**zntA, Zinc/cadmium/lead-transporting P-type ATPase in Escherichia coli [P37617]**

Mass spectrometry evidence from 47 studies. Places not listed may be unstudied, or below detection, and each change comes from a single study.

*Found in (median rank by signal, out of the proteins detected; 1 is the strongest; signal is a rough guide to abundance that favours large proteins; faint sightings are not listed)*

• cultured cells (Escherichia coli with Escherichia virus T7) — no. 810 of 2700 (1 study)
• cultured cells — no. 870 of 2000 (38 studies, middle half 670 to 1100)
• cultured cells (Escherichia coli with Eggerthella lenta) — no. 870 of 1300 (1 study)
• biofilm — no. 1100 of 2100 (2 studies, 800 to 1400)

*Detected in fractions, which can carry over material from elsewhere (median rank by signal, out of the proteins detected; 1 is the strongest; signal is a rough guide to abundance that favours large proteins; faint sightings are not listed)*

• cultured cells, membrane vesicles, gradient fraction 4 — no. 71 of 2000 (1 study)
• cultured cells, membrane vesicles, gradient fraction 5 — no. 73 of 2000 (1 study)
• cultured cells, membrane vesicles, gradient fraction 3 — no. 75 of 1600 (1 study)
• cultured cells, membrane vesicles, gradient fraction 6 — no. 95 of 2000 (1 study)
• cultured cells, protein aggregates — no. 150 of 2400 (1 study)
• cultured cells, Tris/Triton X-100-soluble fraction — no. 98 of 820 (1 study)
• cultured cells, membrane vesicles, gradient fraction 7 — no. 160 of 2000 (1 study)
• cultured cells, membrane vesicles, gradient fraction 11 — no. 190 of 1900 (1 study)
• cultured cells, membranes — no. 240 of 1600 (2 studies, 130 to 360)
• cultured cells, membrane vesicles, gradient fraction 8 — no. 280 of 2000 (1 study)
• cultured cells, insoluble fraction — no. 280 of 1900 (1 study)
• cultured cells, Tris/SDS-soluble fraction — no. 190 of 650 (1 study)

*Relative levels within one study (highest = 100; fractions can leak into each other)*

• fractions of cultured cells: membrane vesicles, gradient fraction 4 100, membrane vesicles, gradient fraction 3 86, membrane vesicles, gradient fraction 5 82, membrane vesicles, gradient fraction 6 62, down to membrane vesicles 28
• fractions of cultured cells: Tris/Triton X-100-soluble fraction 100, Tris/SDS-soluble fraction 34

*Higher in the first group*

• editing-deficient IleRS vs wild-type IleRS, both with clpB deletion and valine added — Escherichia coli K-12 cells — 2.3× (n=4)
• editing-deficient IleRS vs wild-type IleRS, both with clpB deletion and norvaline added — Escherichia coli K-12 cells — 2.4× (n=4)
• valine added vs no addition, editing-deficient IleRS with clpB deletion — Escherichia coli K-12 cells — 2.1× (n=4)
• norvaline added vs no addition, editing-deficient IleRS with clpB deletion — Escherichia coli K-12 cells — 2.2× (n=4); this study has 2 more such comparisons
• periplasmic hGH production (DsbA signal peptide) vs empty vector — Escherichia coli W3110 Δrha cells carrying a rhamnose-inducible expression vector, grown in LB — quantified only in DsbA-hGH (n=3)
• periplasmic hGH production (Hbp signal peptide) vs empty vector — Escherichia coli W3110 Δrha cells carrying a rhamnose-inducible expression vector, grown in LB — quantified only in Hbp-hGH (n=3)
• periplasmic hGH production (OmpA signal peptide) vs empty vector — Escherichia coli W3110 Δrha cells carrying a rhamnose-inducible expression vector, grown in LB — quantified only in OmpA-hGH (n=3)
• periplasmic hGH production (PhoA signal peptide) vs empty vector — Escherichia coli W3110 Δrha cells carrying a rhamnose-inducible expression vector, grown in LB — quantified only in PhoA-hGH (n=3)
• fur deletion vs wild type, anaerobic growth — uropathogenic Escherichia coli CFT073 cells grown in MOPS glucose minimal medium — 3.8× (n=3)
• fur ryhB double deletion vs wild type, anaerobic growth — uropathogenic Escherichia coli CFT073 cells grown in MOPS glucose minimal medium — 3.1× (n=3)
• fur ryhB double deletion vs wild type, aerobic growth — uropathogenic Escherichia coli CFT073 cells grown in MOPS glucose minimal medium — 1.8× (n=3)
• fur deletion vs wild type, anaerobic growth — Escherichia coli K-12 MG1655 cells grown in MOPS glucose minimal medium — 3.5× (n=3); this study has 3 more such comparisons

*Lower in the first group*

• nitroxoline-resistant mutant M7 vs wild type — Escherichia coli ATCC 25922 grown to early stationary phase in Mueller-Hinton broth — 1.6× (n=4)
• nitroxoline-resistant mutant M10 vs wild type — Escherichia coli ATCC 25922 grown to early stationary phase in Mueller-Hinton broth — 2.8× (n=4)
• lon E240K suppressor vs rnpA49 parent, both at 30 C — Escherichia coli K-12 MG1655 cultures — 1.4× (n=2)
• corramycin (0.125x MIC) vs DMSO — Escherichia coli ATCC 25922 cells grown in LB to early stationary phase — 2.1× (n=4)

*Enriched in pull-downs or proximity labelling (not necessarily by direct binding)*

• phosphohistidine analog probe pull-down vs methyl control probe pull-down — photoaffinity probe streptavidin pull-downs from Escherichia coli K-12 lysate — 11× (n=3)

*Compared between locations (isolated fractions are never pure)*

• Tris/Triton X-100-soluble fraction vs Tris-soluble fraction — Escherichia coli K-12 MG1655 cells grown in LB to early stationary phase — quantified only in Triton-soluble (n=3)
• Tris/SDS-soluble fraction vs Tris-soluble fraction — Escherichia coli K-12 MG1655 cells grown in LB to early stationary phase — quantified only in SDS-soluble (n=3)